== Bet1 (Blocked early in transport 1, isoform A) in Drosophila melanogaster ==

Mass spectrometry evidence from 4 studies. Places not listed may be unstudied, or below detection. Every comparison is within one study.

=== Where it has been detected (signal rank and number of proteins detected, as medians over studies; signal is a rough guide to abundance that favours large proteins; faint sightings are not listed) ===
• prepupa — #2000 of 6900 (1 study)
• larva — #2700 of 5100 (2 studies, 2600 to 2800)
• S2R+ cells — #2600 of 4200 (1 study)

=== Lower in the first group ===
• P. entomophila infection (16 h) vs uninfected, in dissected guts of adult female Drosophila melanogaster: 1.9x (n=5)